# Amph (Amphiphysin), Rattus norvegicus

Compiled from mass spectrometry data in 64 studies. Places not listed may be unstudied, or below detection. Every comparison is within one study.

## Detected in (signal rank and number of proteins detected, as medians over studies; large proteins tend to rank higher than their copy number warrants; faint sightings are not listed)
• visual cortex	#95 of 1900 (1 study)
• nucleus accumbens	#170 of 5900 (2 studies, 140 to 200)
• cerebellum molecular layer	#180 of 5100 (1 study)
• medial amygdala	#170 of 4500 (1 study)
• neocortex	#150 of 3300 (1 study)
• lateral septum	#160 of 3800 (1 study)
• medial prefrontal cortex	#220 of 4500 (1 study)
• hippocampus	#220 of 4000 (11 studies, middle half 170 to 240)
• frontal cortex	#300 of 5800 (2 studies, 220 to 380)
• cerebral cortex	#260 of 3900 (1 study)
• brain	#260 of 3200 (9 studies, middle half 240 to 320)
• cerebellar white matter	#330 of 4900 (1 study)
• trigeminal ganglion	#410 of 4800 (1 study)
• cortical neurons	#350 of 3300 (2 studies, 230 to 470)
• neurointermediate lobe of pituitary	#580 of 7400 (2 studies, 420 to 740)
• spinal dorsal horn	#300 of 1700 (1 study)
• retina	#200 of 690 (1 study)
• spinal cord	#620 of 5500 (4 studies, 320 to 1100)
• INS-1E cells	#1600 of 6300 (2 studies, 1500 to 1700)
• INS-1 cells	#1600 of 5000 (1 study)
• cultured neuronal cells	#2300 of 6300 (1 study)
• INS-1 832/13 cells	#1700 of 3200 (1 study)
• testis	#1700 of 3000 (4 studies, 1300 to 2200)
• PC12 cells	#1700 of 2700 (2 studies, 1000 to 2400)
• liver	#2400 of 5000 (2 studies, 1700 to 3200)
• heart primordium	#3300 of 7200 (1 study)
• right atrium	#3000 of 5700 (1 study)
• left atrium	#3000 of 5600 (1 study)
• astrocytes	#2400 of 3700 (1 study)
• spermatocytes	#2700 of 4300 (1 study)
• kidney	#4100 of 7600 (2 studies, 3900 to 4300)
• kidney tubules	#3700 of 5900 (1 study)
• cardiomyocytes	#3800 of 5500 (1 study)
• glomerulus	#4100 of 6200 (1 study)
• bone marrow mesenchymal stromal cells	#4600 of 7300 (1 study)

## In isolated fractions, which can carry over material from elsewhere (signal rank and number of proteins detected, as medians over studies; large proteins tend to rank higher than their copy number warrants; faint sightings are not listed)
• prefrontal cortex, non-synaptic mitochondria	#72 of 960 (1 study)
• frontal cortex, synaptosomes	#230 of 6700 (1 study)
• cultured neurons, membranes	#160 of 2300 (1 study)
• hippocampus, synaptosomes	#180 of 2100 (1 study)
• brain, synaptic vesicles	#260 of 3200 (1 study)
• striatum, membranes	#230 of 2400 (1 study)
• hippocampus, synaptoneurosomes	#350 of 3800 (1 study)
• prefrontal cortex, synaptosomes	#240 of 1800 (1 study)
• INS-1E cells, cytoplasm	#560 of 6800 (1 study)

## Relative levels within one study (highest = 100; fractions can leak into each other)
• right atrium 100, left atrium 99, right ventricle 14, left ventricle 9
• brain 100, testis 5, lung 2, kidney 1
• testis 100, skeletal muscle 67, lung 40, kidney 27
• fractions of INS-1E cells: cytoplasm 100, whole 23, nucleus 2, membranes 1

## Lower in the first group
• 3D spheroid culture vs 2D monolayer culture [primary cells from DMBA-induced mammary tumours of female Wistar rats, expanded in culture]: 2.3-fold (n=5)

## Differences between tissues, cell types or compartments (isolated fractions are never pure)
• synaptic vesicle fraction vs synaptosome fraction [Rattus norvegicus brain]: 8.7-fold lower (n=3)
• brain vs liver [Rattus norvegicus]: quantified only in brain (n=3)
• cytoplasm vs total lysate [Rattus norvegicus INS-1E cells]: 3.2-fold higher (n=3)
• membrane fraction vs total lysate [Rattus norvegicus INS-1E cells]: 23-fold lower (n=3)
• nucleus vs total lysate [Rattus norvegicus INS-1E cells]: 12-fold lower (n=3)
• left atrium vs left ventricle [heart tissue of rats]: 8.1-fold higher (n=3)
• liver vs brain [Rattus norvegicus]: quantified only in brain (n=8, technical repeats)
• right atrium vs right ventricle [heart tissue of rats]: 6.9-fold higher (n=3)
• testis vs kidney [Rattus norvegicus]: 3.9-fold higher (n=4)